**Deinococcus radiodurans S-ribosylhomocysteine lyase (luxS)**

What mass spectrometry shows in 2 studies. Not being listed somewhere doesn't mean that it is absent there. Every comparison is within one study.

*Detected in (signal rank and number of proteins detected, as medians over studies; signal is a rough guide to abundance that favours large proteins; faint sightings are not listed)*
* cultured cells | no. 570 of 1500 (2 studies, 140 to 1000)

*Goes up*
* Deinococcus radiodurans R1 cultures grown to exponential phase; 10 kGy ionizing radiation vs unirradiated, 2 h recovery: quantified only in IR 2 h (n=3)
* Deinococcus radiodurans R1 cultures grown to exponential phase; 10 kGy ionizing radiation vs unirradiated, 4 h recovery: quantified only in IR 4 h (n=3)